== Phosphoenolpyruvate carboxykinase (pckG), Akkermansia muciniphila ==

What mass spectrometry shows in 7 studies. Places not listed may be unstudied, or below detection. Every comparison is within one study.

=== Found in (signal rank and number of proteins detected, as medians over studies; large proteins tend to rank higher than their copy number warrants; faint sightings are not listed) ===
* cultured cells	rank 26 of 1300 (5 studies, 7 to 47)
* feces (Mus musculus with Bacteroides caecimuris with Akkermansia muciniphila)	rank 390 of 3900 (1 study)

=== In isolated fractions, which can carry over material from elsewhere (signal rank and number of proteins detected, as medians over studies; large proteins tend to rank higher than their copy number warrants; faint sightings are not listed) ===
* cultured cells, EV-free supernatant	rank 9 of 1000 (1 study)

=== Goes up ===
* feces of gnotobiotic mice colonized with Bacteroides caecimuris; added Akkermansia muciniphila vs Bacteroides caecimuris alone, in control mice: quantified only in wild type, +Akkermansia (n=6)
* feces of gnotobiotic mice colonized with Bacteroides caecimuris; added Akkermansia muciniphila vs Bacteroides caecimuris alone, in Hsp60-deleted mice: quantified only in Hsp60 deletion, +Akkermansia (n=6)

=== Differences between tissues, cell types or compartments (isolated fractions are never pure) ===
* secreted fractions of Akkermansia muciniphila culture medium; extracellular vesicles vs EV-free supernatant: 340-fold lower (n=3)